Title: At3g57940, RNA cytidine acetyltransferase 2, Arabidopsis thaliana [Q9M2Q4]

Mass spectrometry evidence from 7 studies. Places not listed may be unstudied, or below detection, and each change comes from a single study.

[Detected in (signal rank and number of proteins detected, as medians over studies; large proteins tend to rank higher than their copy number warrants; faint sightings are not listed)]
cultured cells [rank 2200 of 3500 (1 study)]
root [rank 3500 of 6100 (2 studies, 2800 to 4200)]
cell suspension culture [rank 3200 of 4800 (1 study)]

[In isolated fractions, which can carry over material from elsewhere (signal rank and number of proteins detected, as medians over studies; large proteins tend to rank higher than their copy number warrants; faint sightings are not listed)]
inflorescence, nuclei-enriched extract [rank 910 of 3200 (1 study)]

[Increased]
Arabidopsis thaliana suspension cell cultures | phosphate vs phosphate-starved | 4.8× (n=4)
Arabidopsis thaliana suspension cell cultures | phosphite vs phosphate-starved | 3.2× (n=4)
seeds of Arabidopsis thaliana accession Col-0 | imbibed (48 h) vs after-ripened seeds, monosomal fraction | 5.4× (n=3)
seeds of Arabidopsis thaliana accession Col-0 | imbibed (48 h) vs freshly harvested seeds, polysomal fraction | 5.9× (n=3)
seeds of Arabidopsis thaliana accession Cvi-0 | imbibed (48 h) vs after-ripened seeds, monosomal fraction | 3.4× (n=3)

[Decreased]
seeds of Arabidopsis thaliana accession Cvi-0 vs seeds of Arabidopsis thaliana accession Col-0 | Cvi-0 vs Col-0, imbibed seeds, monosomal fraction | 2.7× (n=3)

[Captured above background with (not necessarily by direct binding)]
GFP-trap pull-downs from nuclei of Arabidopsis thaliana shoot tissue | CHR4 pull-down vs YFP alone | 3.2× (n=3)